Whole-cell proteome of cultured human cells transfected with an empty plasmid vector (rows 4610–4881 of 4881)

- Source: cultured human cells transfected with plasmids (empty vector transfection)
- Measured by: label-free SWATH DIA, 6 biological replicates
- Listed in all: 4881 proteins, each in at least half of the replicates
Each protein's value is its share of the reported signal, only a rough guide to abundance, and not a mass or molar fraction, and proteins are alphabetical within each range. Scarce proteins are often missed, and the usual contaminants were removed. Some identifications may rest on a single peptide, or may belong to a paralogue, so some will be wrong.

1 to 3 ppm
Tyrosine-protein kinase ABL1 (ABL1); Acyl-CoA-binding domain-containing protein 6 (ACBD6); Adenylate cyclase type 9 (ADCY9); A-kinase anchor protein 13 (AKAP13); Aminomethyltransferase, mitochondrial (AMT); Annexin A1 (ANXA1); Serine/threonine-protein kinase A-Raf (ARAF); Rho GTPase-activating protein 6 (ARHGAP6); ADP-ribosylation factor-like protein 16 (ARL16); ADP-ribosylation factor-like protein 6-interacting protein 4 (ARL6IP4); Armadillo repeat-containing protein 7 (ARMC7); cAMP-regulated phosphoprotein 19 (ARPP19); ATPase family AAA domain-containing protein 2B (ATAD2B); Autophagy-related protein 101 (ATG101); Calcium-transporting ATPase type 2C member 1 (ATP2C1); Transcription factor BTF3 homolog 4 (BTF3L4); Splicing factor Cactin (CACTIN); Guided entry of tail-anchored proteins factor CAMLG (CAMLG); Cathelicidin antimicrobial peptide (CAMP); Calmodulin-regulated spectrin-associated protein 3 (CAMSAP3); Caspase recruitment domain-containing protein 9 (CARD9); Caspase-8 (CASP8); Coiled-coil domain-containing protein 85C (CCDC85C).
Coiled-coil domain-containing protein 9B (CCDC9B); CCN family member 2 (CCN2); Centriolar coiled-coil protein of 110 kDa (CCP110); Chromodomain Y-like protein (CDYL); Centromere protein H (CENPH); Centrosomal protein of 170 kDa (CEP170); Cyclic GMP-AMP synthase (CGAS); Charged multivesicular body protein 7 (CHMP7); Chloride intracellular channel protein 5 (CLIC5); Protein cornichon homolog 3 (CNIH3); CCR4-NOT transcription complex subunit 8 (CNOT8); Cordon-bleu protein-like 1 (COBLL1); Collagen alpha-1(III) chain (COL3A1); Collagen alpha-1(IV) chain (COL4A1); Collagen alpha-1(VI) chain (COL6A1); Collagen alpha-1(VII) chain (COL7A1); Carboxypeptidase A4 (CPA4); CTD small phosphatase-like protein 2 (CTDSPL2); DDB1- and CUL4-associated factor 16 (DCAF16); Deoxycytidylate deaminase (DCTD); D-glutamate cyclase, mitochondrial (DGLUCY); DnaJ homolog subfamily B member 2 (DNAJB2); Dedicator of cytokinesis protein 1 (DOCK1).
Dihydropyrimidine dehydrogenase [NADP(+)] (DPYD); tRNA-dihydrouridine(20) synthase [NAD(P)+]-like (DUS2); Erythroid differentiation-related factor 1 (EDRF1); Epidermal growth factor-like protein 7 (EGFL7); Echinoderm microtubule-associated protein-like 3 (EML3); Glutamyl aminopeptidase (ENPEP); Ectonucleotide pyrophosphatase/phosphodiesterase family member 1 (ENPP1); Enhancer of polycomb homolog 2 (EPC2); General transcription and DNA repair factor IIH helicase subunit XPD (ERCC2); DNA repair endonuclease XPF (ERCC4); Ena/VASP-like protein (EVL); Exonuclease 1 (EXO1); Coagulation factor XIII A chain (F13A1); Protein FAM210B, mitochondrial (FAM210B); Fanconi anemia group A protein (FANCA); Fibulin-5 (FBLN5); Fermitin family homolog 3 (FERMT3); Ketosamine-3-kinase (FN3KRP); Follistatin-related protein 1 (FSTL1); GTPase IMAP family member 1 (GIMAP1); Glycine N-acyltransferase (GLYAT); Guanine nucleotide-binding protein G(o) subunit alpha (GNAO1); GRAM domain-containing protein 2B (GRAMD2B).
Gasdermin-E (GSDME); Beta-glucuronidase (GUSB); HAUS augmin-like complex subunit 3 (HAUS3); HAUS augmin-like complex subunit 7 (HAUS7); HIRA-interacting protein 3 (HIRIP3); Hydroxymethylglutaryl-CoA lyase, mitochondrial (HMGCL); Phosphatidylinositol polyphosphate 5-phosphatase type IV (INPP5E); Integrator complex subunit 5 (INTS5); IQ calmodulin-binding motif-containing protein 1 (IQCB1); Interferon regulatory factor 2-binding protein 2 (IRF2BP2); Ubiquitin-like protein ISG15 (ISG15); Inositol 1,4,5-trisphosphate-gated calcium channel ITPR3 (ITPR3); Junction-mediating and -regulatory protein (JMY); Protein JTB (JTB); Lysine-specific demethylase 6A (KDM6A); Uncharacterized protein KIAA2013 (KIAA2013); Plasma kallikrein (KLKB1); Laminin subunit alpha-2 (LAMA2); Lymphocyte cytosolic protein 2 (LCP2); Low density lipoprotein receptor adapter protein 1 (LDLRAP1); Protein lin-9 homolog (LIN9); Lysophosphatidylcholine acyltransferase 2 (LPCAT2); Leucine-zipper-like transcriptional regulator 1 (LZTR1).
Melanoma-associated antigen 10 (MAGEA10); Epididymis-specific alpha-mannosidase (MAN2B2); rRNA N(6)-adenosine-methyltransferase METTL5 (METTL5); Lactadherin (MFGE8); Mitofusin-1 (MFN1); [F-actin]-monooxygenase MICAL1 (MICAL1); [F-actin]-monooxygenase MICAL3 (MICAL3); Protein AF1q (MLLT11); Methylmalonic aciduria type A protein, mitochondrial (MMAA); MORC family CW-type zinc finger protein 3 (MORC3); Large ribosomal subunit protein bL32m (MRPL32); Methylenetetrahydrofolate reductase (NADPH) (MTHFR); Matrix-remodeling-associated protein 7 (MXRA7); Unconventional myosin-Vc (MYO5C); Neurobeachin-like protein 1 (NBEAL1); NF-kappa-B inhibitor epsilon (NFKBIE); Transcriptional repressor NF-X1 (NFX1); NF-X1-type zinc finger protein NFXL1 (NFXL1); NmrA-like family domain-containing protein 1 (NMRAL1); Nucleolar protein 8 (NOL8); COUP transcription factor 2 (NR2F2); 28S rRNA (cytosine-C(5))-methyltransferase (NSUN5); Origin recognition complex subunit 4 (ORC4).
Protein mono-ADP-ribosyltransferase PARP12 (PARP12); Peroxisomal biogenesis factor 3 (PEX3); PHD finger protein 12 (PHF12); Pleckstrin-2 (PLEK2); Phosphatidylinositol 3,4,5-trisphosphate-dependent Rac exchanger 1 protein (PREX1); Protein kinase C epsilon type (PRKCE); Proline-rich protein 12 (PRR12); Proline-rich protein 14 (PRR14); Prostaglandin reductase 1 (PTGR1); Prostaglandin reductase 2 (PTGR2); Glutamine and serine-rich protein 1 (QSER1); Retinoblastoma-associated protein (RB1); REST corepressor 3 (RCOR3); Rapamycin-insensitive companion of mTOR (RICTOR); Antiviral innate immune response receptor RIG-I (RIGI); RILP-like protein 1 (RILPL1); RAB7A-interacting MON1-CCZ1 complex subunit 1 (RIMOC1); Regulating synaptic membrane exocytosis protein 2 (RIMS2); 2-5A-dependent ribonuclease (RNASEL); Protein S100-A4 (S100A4); Protein S100-A9 (S100A9); Protein Smaug homolog 2 (SAMD4B); Histone deacetylase complex subunit SAP130 (SAP130).
NAD(+) hydrolase SARM1 (SARM1); Semaphorin-3D (SEMA3D); Sestrin-2 (SESN2); Histone-lysine N-methyltransferase SETDB2 (SETDB2); Serine/threonine-protein kinase Sgk3 (SGK3); Shiftless antiviral inhibitor of ribosomal frameshifting protein (SHFL); Sedoheptulokinase (SHPK); Sialate O-acetylesterase (SIAE); SLAIN motif-containing protein 2 (SLAIN2); Peroxisomal membrane protein PMP34 (SLC25A17); Gamma-synuclein (SNCG); U11/U12 small nuclear ribonucleoprotein 35 kDa protein (SNRNP35); Extracellular superoxide dismutase [Cu-Zn] (SOD3); Spindlin interactor and repressor of chromatin-binding protein (SPINDOC); Signal peptide peptidase-like 2B (SPPL2B); Polyprenal reductase (SRD5A3); Protein phosphatase Slingshot homolog 1 (SSH1); Protein phosphatase Slingshot homolog 3 (SSH3); Afadin- and alpha-actinin-binding protein (SSX2IP); SUN domain-containing ossification factor (SUCO); Pre-mRNA-splicing factor SYF2 (SYF2); SUZ RNA-binding domain-containing (SZRD1); Transforming acidic coiled-coil-containing protein 1 (TACC1).
Transcription initiation factor TFIID subunit 7 (TAF7); Transcription initiation factor TFIID subunit 8 (TAF8); Protein TANC1 (TANC1); Tapasin-related protein (TAPBPL); Transcription factor 20 (TCF20); Tesmin (TESMIN); Protein THEMIS2 (THEMIS2); Tight junction-associated protein 1 (TJAP1); Transmembrane protein 94 (TMEM94); Trafficking protein particle complex subunit 8 (TRAPPC8); Trafficking protein particle complex subunit 9 (TRAPPC9); Tripartite motif-containing protein 14 (TRIM14); tRNA (adenine(58)-N(1))-methyltransferase, mitochondrial (TRMT61B); tRNA-splicing endonuclease subunit Sen2 (TSEN2); Terminal uridylyltransferase 4 (TUT4); Peroxisomal leader peptide-processing protease (TYSND1); Ubiquitin carboxyl-terminal hydrolase 25 (USP25); WD repeat and FYVE domain-containing protein 1 (WDFY1); WD repeat-containing protein 47 (WDR47); WD repeat-containing protein 76 (WDR76); WAP four-disulfide core domain protein 2 (WFDC2); Protein YIPF5 (YIPF5); AN1-type zinc finger protein 2B (ZFAND2B).
Zinc fingers and homeoboxes protein 2 (ZHX2); Zinc finger protein 281 (ZNF281); Zinc finger protein 618 (ZNF618); Protein zyg-11 homolog B (ZYG11B).

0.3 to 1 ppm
Histo-blood group ABO system transferase (ABO); Angiotensin-converting enzyme 2 (ACE2); Lysophosphatidic acid phosphatase type 6 (ACP6); RAC-alpha serine/threonine-protein kinase (AKT1); 2-aminomuconic semialdehyde dehydrogenase (ALDH8A1); Annexin A13 (ANXA13); AP-5 complex subunit zeta-1 (AP5Z1); MICOS complex subunit MIC27 (APOOL); Arylsulfatase A (ARSA); Splicing regulator ARVCF (ARVCF); Copper-transporting ATPase 2 (ATP7B); Protein BANP (BANP); Phospholipid transfer protein C2CD2L (C2CD2L); Codanin-1 (CDAN1); Secretogranin-1 (CHGB); Ketimine reductase mu-crystallin (CRYM); Diacylglycerol lipase-beta (DAGLB); DENN domain-containing protein 4B (DENND4B); Diacylglycerol kinase theta (DGKQ); Putative pre-mRNA-splicing factor ATP-dependent RNA helicase DHX32 (DHX32); Decapping and exoribonuclease protein (DXO); Protein FAM83H (FAM83H); Formimidoyltransferase-cyclodeaminase (FTCD); Guanylate-binding protein 1 (GBP1).
Glutathione hydrolase 7 (GGT7); HAUS augmin-like complex subunit 1 (HAUS1); Insulin receptor (INSR); Insulin receptor substrate 1 (IRS1); Protein ITPRID2 (ITPRID2); Leptin receptor overlapping transcript-like 1 (LEPROTL1); Mucosa-associated lymphoid tissue lymphoma translocation protein 1 (MALT1); Microtubule-associated serine/threonine-protein kinase 2 (MAST2); Multiple coagulation factor deficiency protein 2 (MCFD2); DNA mismatch repair protein Mlh1 (MLH1); Protein MMS22-like (MMS22L); N-alpha-acetyltransferase 16, NatA auxiliary subunit (NAA16); NADH dehydrogenase [ubiquinone] 1 beta subcomplex subunit 6 (NDUFB6); Serine/threonine-protein kinase Nek1 (NEK1); All trans-polyprenyl-diphosphate synthase PDSS1 (PDSS1); Pyroglutamyl-peptidase 1 (PGPEP1); Phosphorylase b kinase regulatory subunit beta (PHKB); Phosphatidylinositol 4-phosphate 5-kinase type-1 alpha (PIP5K1A); DNA polymerase beta (POLB); DNA-directed RNA polymerase II subunit RPB9 (POLR2I); Ribonuclease P protein subunit p29 (POP4); Periostin (POSTN); Serine/threonine-protein phosphatase 4 regulatory subunit 3B (PPP4R3B); Pseudouridine-5'-phosphatase (PUDP).
ATP-dependent DNA helicase Q4 (RECQL4); Regulator of G-protein signaling 3 (RGS3); Serine/threonine-protein kinase RIO1 (RIOK1); E3 ubiquitin-protein ligase RNF14 (RNF14); E3 ubiquitin-protein ligase RNF25 (RNF25); Ras-related GTP-binding protein A (RRAGA); RING finger and SPRY domain-containing protein 1 (RSPRY1); Protein S100-A16 (S100A16); Succinate dehydrogenase assembly factor 2, mitochondrial (SDHAF2); Alpha-1-antichymotrypsin (SERPINA3); SH3 domain-binding protein 4 (SH3BP4); SLAM family member 8 (SLAMF8); Solute carrier family 35 member E1 (SLC35E1); Choline transporter-like protein 2 (SLC44A2); Small integral membrane protein 11 (SMIM11); Transcription factor PU.1 (SPI1); Rho GTPase-activating protein SYDE1 (SYDE1); Transforming growth factor-beta-induced protein ig-h3 (TGFBI); Transmembrane protein 161A (TMEM161A); Tribbles homolog 3 (TRIB3); E3 ubiquitin-protein ligase TRIM47 (TRIM47); Ubiquitin-associated and SH3 domain-containing protein B (UBASH3B); Ubiquitin-conjugating enzyme E2 J1 (UBE2J1); UBX domain-containing protein 2A (UBXN2A).
Up-regulator of cell proliferation (URGCP); Ubiquitin carboxyl-terminal hydrolase 16 (USP16); Vasorin (VASN); Guanine nucleotide exchange factor VAV2 (VAV2); Tyrosine-protein kinase ZAP-70 (ZAP70).

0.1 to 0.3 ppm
4-aminobutyrate aminotransferase, mitochondrial (ABAT); Alcohol dehydrogenase 1C (ADH1C); Cell division control protein 45 homolog (CDC45); Centrosomal protein of 120 kDa (CEP120); Ceruloplasmin (CP); FERM, ARHGEF and pleckstrin domain-containing protein 1 (FARP1); Fibronectin type III domain-containing protein 3B (FNDC3B).